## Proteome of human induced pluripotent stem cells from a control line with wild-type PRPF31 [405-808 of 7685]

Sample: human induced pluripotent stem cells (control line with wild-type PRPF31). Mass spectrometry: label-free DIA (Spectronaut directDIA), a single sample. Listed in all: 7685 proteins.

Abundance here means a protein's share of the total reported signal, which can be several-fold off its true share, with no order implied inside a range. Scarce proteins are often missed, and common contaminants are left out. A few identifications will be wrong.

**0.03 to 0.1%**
- ACOT7, Cytosolic acyl coenzyme A thioester hydrolase [O00154]
- ACTA2, Actin, aortic smooth muscle [P62736]
- ACTN4, Alpha-actinin-4 [O43707]
- ACTR3, Actin-related protein 3 [P61158]
- AIFM1, Apoptosis-inducing factor 1, mitochondrial [O95831]
- AK2, Adenylate kinase 2, mitochondrial [P54819]
- AKR1B1, Aldo-keto reductase family 1 member B1 [P15121]
- ALDH7A1, Alpha-aminoadipic semialdehyde dehydrogenase [P49419]
- ALYREF, THO complex subunit 4 [Q86V81]
- ANXA2, Annexin A2 [P07355]
- ANXA6, Annexin A6 [P08133]
- API5, Apoptosis inhibitor 5 [Q9BZZ5]
- ATP1A1, Sodium/potassium-transporting ATPase subunit alpha-1 [P05023]
- ATP1B3, Sodium/potassium-transporting ATPase subunit beta-3 [P54709]
- ATP5F1C, ATP synthase F(1) complex subunit gamma, mitochondrial [P36542]
- ATP5PD, ATP synthase peripheral stalk subunit d, mitochondrial [O75947]
- ATP5PO, ATP synthase peripheral stalk subunit OSCP, mitochondrial [P48047]
- BCAP31, B-cell receptor-associated protein 31 [P51572]
- BCAT1, Branched-chain-amino-acid aminotransferase, cytosolic [P54687]
- BTF3L4, Transcription factor BTF3 homolog 4 [Q96K17]
- BUB3, Mitotic checkpoint protein BUB3 [O43684]
- BZW1, eIF5-mimic protein 2 [Q7L1Q6]
- CAD, Multifunctional protein CAD [P27708]
- CALU, Calumenin [O43852]
- CAP1, Adenylyl cyclase-associated protein 1 [Q01518]
- CAPRIN1, Caprin-1 [Q14444]
- CAPZA1, F-actin-capping protein subunit alpha-1 [P52907]
- CAPZB, F-actin-capping protein subunit beta [P47756]
- CARHSP1, Calcium-regulated heat-stable protein 1 [Q9Y2V2]
- CBR1, Carbonyl reductase [NADPH] 1 [P16152]
- CBX5, Chromobox protein homolog 5 [P45973]
- CDC37, Hsp90 co-chaperone Cdc37 [Q16543]
- CDK1, Cyclin-dependent kinase 1 [P06493]
- CLIC4, Chloride intracellular channel protein 4 [Q9Y696]
- CLTCL1, Clathrin heavy chain 2 [P53675]
- CNN3, Calponin-3 [Q15417]
- COPA, Coatomer subunit alpha [P53621]
- COTL1, Coactosin-like protein [Q14019]
- COX5B, Cytochrome c oxidase subunit 5B, mitochondrial [P10606]
- CTBP2, C-terminal-binding protein 2 [P56545]
- CTSC, Dipeptidyl peptidase 1 [P53634]
- CYP2S1, Cytochrome P450 2S1 [Q96SQ9]
- DDB1, DNA damage-binding protein 1 [Q16531]
- DDX1, ATP-dependent RNA helicase DDX1 [Q92499]
- DDX6, Probable ATP-dependent RNA helicase DDX6 [P26196]
- DHX15, ATP-dependent RNA helicase DHX15 [O43143]
- DLST, Dihydrolipoyllysine-residue succinyltransferase component of 2-oxoglutarate dehydrogenase complex, mitochondrial [P36957]
- DNAJA1, DnaJ homolog subfamily A member 1 [P31689]
- DNMT3A, DNA (cytosine-5)-methyltransferase 3A [Q9Y6K1]
- DSTN, Destrin [P60981]
- DUT, Deoxyuridine 5'-triphosphate nucleotidohydrolase, mitochondrial [P33316]
- EDF1, Endothelial differentiation-related factor 1 [O60869]
- EIF2S1, Eukaryotic translation initiation factor 2 subunit 1 [P05198]
- EIF3A, Eukaryotic translation initiation factor 3 subunit A [Q14152]
- EIF3B, Eukaryotic translation initiation factor 3 subunit B [P55884]
- EIF3D, Eukaryotic translation initiation factor 3 subunit D [O15371]
- EIF3E, Eukaryotic translation initiation factor 3 subunit E [P60228]
- EIF3I, Eukaryotic translation initiation factor 3 subunit I [Q13347]
- EIF4B, Eukaryotic translation initiation factor 4B [P23588]
- ELAVL1, ELAV-like protein 1 [Q15717]
- ELOB, Elongin-B [Q15370]
- EPRS1, Bifunctional glutamate/proline--tRNA ligase [P07814]
- ETF1, Eukaryotic peptide chain release factor subunit 1 [P62495]
- FARSB, Phenylalanine--tRNA ligase beta subunit [Q9NSD9]
- GANAB, Neutral alpha-glucosidase AB [Q14697]
- GARS1, Glycine--tRNA ligase [P41250]
- GNAI2, Guanine nucleotide-binding protein G(i) subunit alpha-2 [P04899]
- GNB1, Guanine nucleotide-binding protein G(I)/G(S)/G(T) subunit beta-1 [P62873]
- GNB2, Guanine nucleotide-binding protein G(I)/G(S)/G(T) subunit beta-2 [P62879]
- GSPT1, Eukaryotic peptide chain release factor GTP-binding subunit ERF3A [P15170]
- HDAC1, Histone deacetylase 1 [Q13547]
- HDAC2, Histone deacetylase 2 [Q92769]
- HDGF, Hepatoma-derived growth factor [P51858]
- HMGA1, High mobility group protein HMG-I/HMG-Y [P17096]
- HMGB1, High mobility group protein B1 [P09429]
- HNRNPA0, Heterogeneous nuclear ribonucleoprotein A0 [Q13151]
- HNRNPF, Heterogeneous nuclear ribonucleoprotein F [P52597]
- HSD17B10, 3-hydroxyacyl-CoA dehydrogenase type-2 [Q99714]
- HSD17B12, Very-long-chain 3-oxoacyl-CoA reductase [Q53GQ0]
- HSPH1, Heat shock protein 105 kDa [Q92598]
- HYOU1, Hypoxia up-regulated protein 1 [Q9Y4L1]
- IARS1, Isoleucine--tRNA ligase, cytoplasmic [P41252]
- IDH2, Isocitrate dehydrogenase [NADP], mitochondrial [P48735]
- KARS1, Lysine--tRNA ligase [Q15046]
- LAMP1, Lysosome-associated membrane glycoprotein 1 [P11279]
- LARS1, Leucine--tRNA ligase, cytoplasmic [Q9P2J5]
- LMNB2, Lamin-B2 [Q03252]
- LSM3, U6 snRNA-associated Sm-like protein LSm3 [P62310]
- LSM4, U6 snRNA-associated Sm-like protein LSm4 [Q9Y4Z0]
- MAP4, Microtubule-associated protein 4 [P27816]
- MAPRE1, Microtubule-associated protein RP/EB family member 1 [Q15691]
- MCM4, DNA replication licensing factor MCM4 [P33991]
- MKI67, Proliferation marker protein Ki-67 [P46013]
- MYH11, Myosin-11 [P35749]
- MYL6B, Myosin light chain 6B [P14649]
- NARS1, Asparagine--tRNA ligase, cytoplasmic [O43776]
- NOP56, Nucleolar protein 56 [O00567]
- NUDT21, Cleavage and polyadenylation specificity factor subunit 5 [O43809]
- NUTF2, Nuclear transport factor 2 [P61970]
- OAT, Ornithine aminotransferase, mitochondrial [P04181]
- OLA1, Obg-like ATPase 1 [Q9NTK5]
- PABPN1, Polyadenylate-binding protein 2 [Q86U42]
- PAFAH1B3, Platelet-activating factor acetylhydrolase IB subunit alpha1 [Q15102]
- PDAP1, 28 kDa heat- and acid-stable phosphoprotein [Q13442]
- PDHB, Pyruvate dehydrogenase E1 component subunit beta, mitochondrial [P11177]
- PFAS, Phosphoribosylformylglycinamidine synthase [O15067]
- PGRMC2, Membrane-associated progesterone receptor component 2 [O15173]
- PLD3, 5'-3' exonuclease PLD3 [Q8IV08]
- PPA1, Inorganic pyrophosphatase [Q15181]
- PRDX3, Thioredoxin-dependent peroxide reductase, mitochondrial [P30048]
- PRDX5, Peroxiredoxin-5, mitochondrial [P30044]
- PRKDC, DNA-dependent protein kinase catalytic subunit [P78527]
- PSMA4, Proteasome subunit alpha type-4 [P25789]
- PSMA6, Proteasome subunit alpha type-6 [P60900]
- PSMB1, Proteasome subunit beta type-1 [P20618]
- PSMB3, Proteasome subunit beta type-3 [P49720]
- PSMB4, Proteasome subunit beta type-4 [P28070]
- PSMC1, 26S proteasome regulatory subunit 4 [P62191]
- PSMC2, 26S proteasome regulatory subunit 7 [P35998]
- PSMC3, 26S proteasome regulatory subunit 6A [P17980]
- PSMC4, 26S proteasome regulatory subunit 6B [P43686]
- PSMC5, 26S proteasome regulatory subunit 8 [P62195]
- PSMD1, 26S proteasome non-ATPase regulatory subunit 1 [Q99460]
- PSMD11, 26S proteasome non-ATPase regulatory subunit 11 [O00231]
- PSMD12, 26S proteasome non-ATPase regulatory subunit 12 [O00232]
- PSMD2, 26S proteasome non-ATPase regulatory subunit 2 [Q13200]
- PSMD3, 26S proteasome non-ATPase regulatory subunit 3 [O43242]
- PSMD8, 26S proteasome non-ATPase regulatory subunit 8 [P48556]
- RAC2, Ras-related C3 botulinum toxin substrate 2 [P15153]
- RALY, RNA-binding protein Raly [Q9UKM9]
- RANGAP1, Ran GTPase-activating protein 1 [P46060]
- RARS1, Arginine--tRNA ligase, cytoplasmic [P54136]
- RBM14, RNA-binding protein 14 [Q96PK6]
- RBM8A, RNA-binding protein 8A [Q9Y5S9]
- RNPS1, RNA-binding protein with serine-rich domain 1 [Q15287]
- RPL13A, Large ribosomal subunit protein uL13 [P40429]
- RPS7, Small ribosomal subunit protein eS7 [P62081]
- RSL1D1, Ribosomal L1 domain-containing protein 1 [O76021]
- RTCB, RNA-splicing ligase RtcB homolog [Q9Y3I0]
- RUVBL1, RuvB-like 1 [Q9Y265]
- SAFB2, Scaffold attachment factor B2 [Q14151]
- SAR1A, Small COPII coat GTPase SAR1A [Q9NR31]
- SARS1, Serine--tRNA ligase, cytoplasmic [P49591]
- SEPTIN7, Septin-7 [Q16181]
- SEPTIN9, Septin-9 [Q9UHD8]
- SF3A3, Splicing factor 3A subunit 3 [Q12874]
- SF3B2, Splicing factor 3B subunit 2 [Q13435]
- SF3B3, Splicing factor 3B subunit 3 [Q15393]
- SKP1, S-phase kinase-associated protein 1 [P63208]
- SLC2A3, Solute carrier family 2, facilitated glucose transporter member 3 [P11169]
- SLIRP, SRA stem-loop-interacting RNA-binding protein, mitochondrial [Q9GZT3]
- SMS, Spermine synthase [P52788]
- SNRPA1, U2 small nuclear ribonucleoprotein A' [P09661]
- SPTAN1, Spectrin alpha chain, non-erythrocytic 1 [Q13813]
- SPTBN1, Spectrin beta chain, non-erythrocytic 1 [Q01082]
- SRM, Spermidine synthase [P19623]
- SRRM2, Serine/arginine repetitive matrix protein 2 [Q9UQ35]
- SRSF9, Serine/arginine-rich splicing factor 9 [Q13242]
- SSR4, Translocon-associated protein subunit delta [P51571]
- SSRP1, FACT complex subunit SSRP1 [Q08945]
- SUMO1, Small ubiquitin-related modifier 1 [P63165]
- SUPT16H, FACT complex subunit SPT16 [Q9Y5B9]
- TMED10, Transmembrane emp24 domain-containing protein 10 [P49755]
- TMX1, Thioredoxin-related transmembrane protein 1 [Q9H3N1]
- TOP1, DNA topoisomerase 1 [P11387]
- TRAP1, Heat shock protein 75 kDa, mitochondrial [Q12931]
- TSN, Translin [Q15631]
- TUBB2B, Tubulin beta-2B chain [Q9BVA1]
- U2AF1, Splicing factor U2AF 35 kDa subunit [Q01081]
- UBE2K, Ubiquitin-conjugating enzyme E2 K [P61086]
- USP14, Ubiquitin carboxyl-terminal hydrolase 14 [P54578]
- XPO1, Exportin-1 [O14980]
- YBX1, Y-box-binding protein 1 [P67809]
- ZYX, Zyxin [Q15942]

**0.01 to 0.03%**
- ABCE1, ATP-binding cassette sub-family E member 1 [P61221]
- ABCF1, ATP-binding cassette sub-family F member 1 [Q8NE71]
- ACAA2, 3-ketoacyl-CoA thiolase, mitochondrial [P42765]
- ACIN1, Apoptotic chromatin condensation inducer in the nucleus [Q9UKV3]
- ACSL3, Fatty acid CoA ligase Acsl3 [O95573]
- ACSL4, Long-chain-fatty-acid--CoA ligase 4 [O60488]
- ACTL6A, Actin-like protein 6A [O96019]
- ACTR1B, Beta-centractin [P42025]
- ACTR2, Actin-related protein 2 [P61160]
- ADAR, Double-stranded RNA-specific adenosine deaminase [P55265]
- ADSS2, Adenylosuccinate synthetase isozyme 2 [P30520]
- AHSA1, Activator of 90 kDa heat shock protein ATPase homolog 1 [O95433]
- AIMP1, Aminoacyl tRNA synthase complex-interacting multifunctional protein 1 [Q12904]
- ALDH18A1, Delta-1-pyrroline-5-carboxylate synthase [P54886]
- ALDH9A1, 4-trimethylaminobutyraldehyde dehydrogenase [P49189]
- ANP32E, Acidic leucine-rich nuclear phosphoprotein 32 family member E [Q9BTT0]
- AP1B1, AP-1 complex subunit beta-1 [Q10567]
- APRT, Adenine phosphoribosyltransferase [P07741]
- ARCN1, Coatomer subunit delta [P48444]
- ARHGDIA, Rho GDP-dissociation inhibitor 1 [P52565]
- ARPC1A, Actin-related protein 2/3 complex subunit 1A [Q92747]
- ARPC3, Actin-related protein 2/3 complex subunit 3 [O15145]
- ATAD3A, ATPase family AAA domain-containing protein 3A [Q9NVI7]
- ATP2A2, Sarcoplasmic/endoplasmic reticulum calcium ATPase 2 [P16615]
- ATP5F1D, ATP synthase F(1) complex subunit delta, mitochondrial [P30049]
- ATP5MG, ATP synthase F(0) complex subunit g, mitochondrial [O75964]
- ATP5PB, ATP synthase peripheral stalk subunit b, mitochondrial [P24539]
- C1QBP, Complement component 1 Q subcomponent-binding protein, mitochondrial [Q07021]
- CALD1, Caldesmon [Q05682]
- CARS1, Cysteine--tRNA ligase, cytoplasmic [P49589]
- CBR3, Carbonyl reductase [NADPH] 3 [O75828]
- CCAR2, Cell cycle and apoptosis regulator protein 2 [Q8N163]
- CHD4, Chromodomain-helicase-DNA-binding protein 4 [Q14839]
- CIAPIN1, Anamorsin [Q6FI81]
- CKAP4, Cytoskeleton-associated protein 4 [Q07065]
- COPB1, Coatomer subunit beta [P53618]
- COPB2, Coatomer subunit beta' [P35606]
- COX5A, Cytochrome c oxidase subunit 5A, mitochondrial [P20674]
- CPSF6, Cleavage and polyadenylation specificity factor subunit 6 [Q16630]
- CRMP1, Dihydropyrimidinase-related protein 1 [Q14194]
- CS, Citrate synthase, mitochondrial [O75390]
- CSDE1, Cold shock domain-containing protein E1 [O75534]
- CSNK2B, Casein kinase II subunit beta [P67870]
- CTNNA1, Catenin alpha-1 [P35221]
- CTPS1, CTP synthase 1 [P17812]
- CTTN, Src substrate cortactin [Q14247]
- CYB5R3, NADH-cytochrome b5 reductase 3 [P00387]
- DBI, Acyl-CoA-binding protein [P07108]
- DDT, D-dopachrome decarboxylase [P30046]
- DDX18, ATP-dependent RNA helicase DDX18 [Q9NVP1]
- DDX46, Probable ATP-dependent RNA helicase DDX46 [Q7L014]
- DLAT, Dihydrolipoyllysine-residue acetyltransferase component of pyruvate dehydrogenase complex, mitochondrial [P10515]
- DLD, Dihydrolipoyl dehydrogenase, mitochondrial [P09622]
- DNAJA2, DnaJ homolog subfamily A member 2 [O60884]
- DNAJC8, DnaJ homolog subfamily C member 8 [O75937]
- DRG1, Developmentally-regulated GTP-binding protein 1 [Q9Y295]
- DYNC1H1, Cytoplasmic dynein 1 heavy chain 1 [Q14204]
- EBNA1BP2, Probable rRNA-processing protein EBP2 [Q99848]
- EEF1E1, Eukaryotic translation elongation factor 1 epsilon-1 [O43324]
- EIF2S2, Eukaryotic translation initiation factor 2 subunit 2 [P20042]
- EIF2S3, Eukaryotic translation initiation factor 2 subunit 3 [P41091]
- EIF3G, Eukaryotic translation initiation factor 3 subunit G [O75821]
- EIF3H, Eukaryotic translation initiation factor 3 subunit H [O15372]
- EIF3K, Eukaryotic translation initiation factor 3 subunit K [Q9UBQ5]
- EIF3L, Eukaryotic translation initiation factor 3 subunit L [Q9Y262]
- EIF4E, Eukaryotic translation initiation factor 4E [P06730]
- EIF4G2, Eukaryotic translation initiation factor 4 gamma 2 [P78344]
- EIF5, Eukaryotic translation initiation factor 5 [P55010]
- EIF5B, Eukaryotic translation initiation factor 5B [O60841]
- EIF6, Eukaryotic translation initiation factor 6 [P56537]
- ENAH, Protein enabled homolog [Q8N8S7]
- ENY2, Transcription and mRNA export factor ENY2 [Q9NPA8]
- ETFA, Electron transfer flavoprotein subunit alpha, mitochondrial [P13804]
- EWSR1, RNA-binding protein EWS [Q01844]
- F11R, Junctional adhesion molecule A [Q9Y624]
- FADS2, Acyl-CoA 6-desaturase [O95864]
- FARSA, Phenylalanine--tRNA ligase alpha subunit [Q9Y285]
- FEN1, Flap endonuclease 1 [P39748]
- FH, Fumarate hydratase, mitochondrial [P07954]
- FKBP1A, Peptidyl-prolyl cis-trans isomerase FKBP1A [P62942]
- FUBP3, Far upstream element-binding protein 3 [Q96I24]
- GFPT2, Glutamine--fructose-6-phosphate aminotransferase [isomerizing] 2 [O94808]
- GLOD4, Glyoxalase domain-containing protein 4 [Q9HC38]
- GLRX3, Glutaredoxin-3 [O76003]
- GLUD1, Glutamate dehydrogenase 1, mitochondrial [P00367]
- GNA13, Guanine nucleotide-binding protein subunit alpha-13 [Q14344]
- GNPDA1, Glucosamine-6-phosphate deaminase 1 [P46926]
- GPC4, Glypican-4 [O75487]
- GRSF1, G-rich sequence factor 1 [Q12849]
- HADHA, Trifunctional enzyme subunit alpha, mitochondrial [P40939]
- HDLBP, Vigilin [Q00341]
- HINT1, Adenosine 5'-monophosphoramidase HINT1 [P49773]
- HMGB2, High mobility group protein B2 [P26583]
- HNRNPUL1, Heterogeneous nuclear ribonucleoprotein U-like protein 1 [Q9BUJ2]
- HNRNPUL2, Heterogeneous nuclear ribonucleoprotein U-like protein 2 [Q1KMD3]
- HPRT1, Hypoxanthine-guanine phosphoribosyltransferase [P00492]
- HSPBP1, Hsp70-binding protein 1 [Q9NZL4]
- IGF2BP3, Insulin-like growth factor 2 mRNA-binding protein 3 [O00425]
- IMMT, MICOS complex subunit MIC60 [Q16891]
- IPO4, Importin-4 [Q8TEX9]
- IPO7, Importin-7 [O95373]
- IQGAP1, Ras GTPase-activating-like protein IQGAP1 [P46940]
- ITGB1, Integrin beta-1 [P05556]
- JPT1, Jupiter microtubule associated homolog 1 [Q9UK76]
- JPT2, Jupiter microtubule associated homolog 2 [Q9H910]
- KPNA3, Importin subunit alpha-4 [O00505]
- KRAS, GTPase KRas [P01116]
- LAMP2, Lysosome-associated membrane glycoprotein 2 [P13473]
- LARP1, La-related protein 1 [Q6PKG0]
- LASP1, LIM and SH3 domain protein 1 [Q14847]
- LSM8, U6 snRNA-associated Sm-like protein LSm8 [O95777]
- LTA4H, Leukotriene A-4 hydrolase [P09960]
- LYPLA2, Acyl-protein thioesterase 2 [O95372]
- MAGED2, Melanoma-associated antigen D2 [Q9UNF1]
- MAGOHB, Protein mago nashi homolog 2 [Q96A72]
- MAT2B, Methionine adenosyltransferase 2 subunit beta [Q9NZL9]
- MFGE8, Lactadherin [Q08431]
- MRPL12, Large ribosomal subunit protein bL12m [P52815]
- MRTO4, mRNA turnover protein 4 homolog [Q9UKD2]
- MSH2, DNA mismatch repair protein Msh2 [P43246]
- MSH6, DNA mismatch repair protein Msh6 [P52701]
- MT-CO2, Cytochrome c oxidase subunit 2 [P00403]
- MYBBP1A, Myb-binding protein 1A [Q9BQG0]
- NAA15, N-alpha-acetyltransferase 15, NatA auxiliary subunit [Q9BXJ9]
- NAT10, RNA cytidine acetyltransferase [Q9H0A0]
- NHERF1, Na(+)/H(+) exchange regulatory cofactor NHE-RF1 [O14745]
- NLN, Neurolysin, mitochondrial [Q9BYT8]
- NOLC1, Nucleolar and coiled-body phosphoprotein 1 [Q14978]
- NPEPPS, Puromycin-sensitive aminopeptidase [P55786]
- NSDHL, Sterol-4-alpha-carboxylate 3-dehydrogenase, decarboxylating [Q15738]
- OCIAD1, OCIA domain-containing protein 1 [Q9NX40]
- OTUB1, Ubiquitin thioesterase OTUB1 [Q96FW1]
- PAFAH1B2, Platelet-activating factor acetylhydrolase IB subunit alpha2 [P68402]
- PBDC1, Protein PBDC1 [Q9BVG4]
- PDCD5, Programmed cell death protein 5 [O14737]
- PDHA1, Pyruvate dehydrogenase E1 component subunit alpha, somatic form, mitochondrial [P08559]
- PDLIM1, PDZ and LIM domain protein 1 [O00151]
- PES1, Pescadillo homolog [O00541]
- PFKL, ATP-dependent 6-phosphofructokinase, liver type [P17858]
- PFN2, Profilin-2 [P35080]
- PNP, Purine nucleoside phosphorylase [P00491]
- POTEJ, POTE ankyrin domain family member J [P0CG39]
- PPAT, Amidophosphoribosyltransferase [Q06203]
- PPM1G, Protein phosphatase 1G [O15355]
- PPP1CB, Serine/threonine-protein phosphatase PP1-beta catalytic subunit [P62140]
- PPP1CC, Serine/threonine-protein phosphatase PP1-gamma catalytic subunit [P36873]
- PRMT5, Protein arginine N-methyltransferase 5 [O14744]
- PRPF8, Pre-mRNA-processing-splicing factor 8 [Q6P2Q9]
- PRPS2, Ribose-phosphate pyrophosphokinase 2 [P11908]
- PSAP, Prosaposin [P07602]
- PSMB5, Proteasome subunit beta type-5 [P28074]
- PSMB7, Proteasome subunit beta type-7 [Q99436]
- PSMC6, 26S proteasome regulatory subunit 10B [P62333]
- PSMD13, 26S proteasome non-ATPase regulatory subunit 13 [Q9UNM6]
- PSMD4, 26S proteasome non-ATPase regulatory subunit 4 [P55036]
- PSMD6, 26S proteasome non-ATPase regulatory subunit 6 [Q15008]
- PSMD7, 26S proteasome non-ATPase regulatory subunit 7 [P51665]
- PUF60, Poly(U)-binding-splicing factor PUF60 [Q9UHX1]
- QARS1, Glutamine--tRNA ligase [P47897]
- RAB35, Ras-related protein Rab-35 [Q15286]
- RAB6A, Ras-related protein Rab-6A [P20340]
- RAP1A, Ras-related protein Rap-1A [P62834]
- RBM4B, RNA-binding protein 4B [Q9BQ04]
- RBMX, RNA-binding motif protein, X chromosome [P38159]
- RCC1, Regulator of chromosome condensation [P18754]
- RCN1, Reticulocalbin-1 [Q15293]
- RPL37A, Large ribosomal subunit protein eL43 [P61513]
- RPS15, Small ribosomal subunit protein uS19 [P62841]
- RPS26, Small ribosomal subunit protein eS26 [P62854]
- RRBP1, Ribosome-binding protein 1 [Q9P2E9]
- RRM1, Ribonucleoside-diphosphate reductase large subunit [P23921]
- RRM2, Ribonucleoside-diphosphate reductase subunit M2 [P31350]
- RTRAF, RNA transcription, translation and transport factor protein [Q9Y224]
- SAE1, SUMO-activating enzyme subunit 1 [Q9UBE0]
- SAFB, Scaffold attachment factor B1 [Q15424]
- SEC11A, Signal peptidase complex catalytic subunit SEC11A [P67812]
- SEC61B, Protein transport protein Sec61 subunit beta [P60468]
- SF3A1, Splicing factor 3A subunit 1 [Q15459]
- SF3B6, Splicing factor 3B subunit 6 [Q9Y3B4]
- SLC16A1, Monocarboxylate transporter 1 [P53985]
- SLC1A5, Neutral amino acid transporter B(0) [Q15758]
- SLC25A13, Electrogenic aspartate/glutamate antiporter SLC25A13, mitochondrial [Q9UJS0]
- SLC25A5, ADP/ATP translocase 2 [P05141]
- SLC29A1, Equilibrative nucleoside transporter 1 [Q99808]
- SMARCC1, SWI/SNF complex subunit SMARCC1 [Q92922]
- SNRNP200, U5 small nuclear ribonucleoprotein 200 kDa helicase [O75643]
- SNRNP40, U5 small nuclear ribonucleoprotein 40 kDa protein [Q96DI7]
- SNRPA, U1 small nuclear ribonucleoprotein A [P09012]
- SNRPF, Small nuclear ribonucleoprotein F [P62306]
- SNRPGP15/SNRPG, Putative small nuclear ribonucleoprotein G-like protein 15 [A8MWD9]
- SNU13, NHP2-like protein 1 [P55769]
- SNX12, Sorting nexin-12 [Q9UMY4]
- SOD1, Superoxide dismutase [Cu-Zn] [P00441]
- SRI, Sorcin [P30626]
- SRRT, Serrate RNA effector molecule homolog [Q9BXP5]
- STOML2, Stomatin-like protein 2, mitochondrial [Q9UJZ1]
- STRAP, Serine-threonine kinase receptor-associated protein [Q9Y3F4]
- STT3A, Dolichyl-diphosphooligosaccharide--protein glycosyltransferase subunit STT3A [P46977]
- SUGT1, Protein SGT1 homolog [Q9Y2Z0]
- TAGLN2, Transgelin-2 [P37802]
- TCOF1, Treacle protein [Q13428]
- TFAM, Transcription factor A, mitochondrial [Q00059]
- THRAP3, Thyroid hormone receptor-associated protein 3 [Q9Y2W1]
- THY1, Thy-1 membrane glycoprotein [P04216]
- TIA1, Cytotoxic granule associated RNA binding protein TIA1 [P31483]
- TNPO1, Transportin-1 [Q92973]
- TOMM40, Mitochondrial import receptor subunit TOM40 homolog [O96008]
- TPP2, Tripeptidyl-peptidase 2 [P29144]
- TTLL12, Tubulin--tyrosine ligase-like protein 12 [Q14166]
- TUBB6, Tubulin beta-6 chain [Q9BUF5]
- TXNDC17, Thioredoxin domain-containing protein 17 [Q9BRA2]
- TXNDC5, Thioredoxin domain-containing protein 5 [Q8NBS9]
- TXNL1, Thioredoxin-like protein 1 [O43396]
- UBA2, SUMO-activating enzyme subunit 2 [Q9UBT2]
- UBAP2L, Ubiquitin-associated protein 2-like [Q14157]
- UBE2L3, Ubiquitin-conjugating enzyme E2 L3 [P68036]
- UBE2M, NEDD8-conjugating enzyme Ubc12 [P61081]
- UGDH, UDP-glucose 6-dehydrogenase [O60701]
- UQCC3, Ubiquinol-cytochrome-c reductase complex assembly factor 3 [Q6UW78]
- UQCRC1, Cytochrome b-c1 complex subunit 1, mitochondrial [P31930]
- UQCRC2, Cytochrome b-c1 complex subunit 2, mitochondrial [P22695]
- UQCRFS1, Cytochrome b-c1 complex subunit Rieske, mitochondrial [P47985]
- UQCRH, Cytochrome b-c1 complex subunit 6, mitochondrial [P07919]
- USO1, General vesicular transport factor p115 [O60763]
- USP5, Ubiquitin carboxyl-terminal hydrolase 5 [P45974]
- VARS1, Valine--tRNA ligase [P26640]
- VDAC3, Non-selective voltage-gated ion channel VDAC3 [Q9Y277]
- WARS1, Tryptophan--tRNA ligase, cytoplasmic [P23381]
- XRN2, 5'-3' exoribonuclease 2 [Q9H0D6]
- ZNF207, BUB3-interacting and GLEBS motif-containing protein ZNF207 [O43670]